## CALA2, Calmodulin, Trypanosoma cruzi [P18061]

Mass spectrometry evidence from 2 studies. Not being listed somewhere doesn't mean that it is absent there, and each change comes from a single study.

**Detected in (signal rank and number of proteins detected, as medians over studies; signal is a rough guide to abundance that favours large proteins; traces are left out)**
cultured cells; rank 39 of 1900 (1 study)
cultured cells; rank 180 of 2600 (2 studies, 28 to 320)
cultured cells (Trypanosoma cruzi with Rattus norvegicus); rank 240 of 3100 (1 study)

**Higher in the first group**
Trypanosoma cruzi Sylvio X10 metacyclic trypomastigotes purified from culture vs Trypanosoma cruzi Sylvio X10 epimastigotes from axenic culture; metacyclic trypomastigotes vs epimastigotes: 1.6-fold (n=4)
Trypanosoma cruzi Sylvio X10 cell culture-derived trypomastigotes from infected H9-C2 cardiomyocyte cultures vs Trypanosoma cruzi Sylvio X10 epimastigotes from axenic culture; cell-derived trypomastigotes vs epimastigotes: 2-fold (n=4)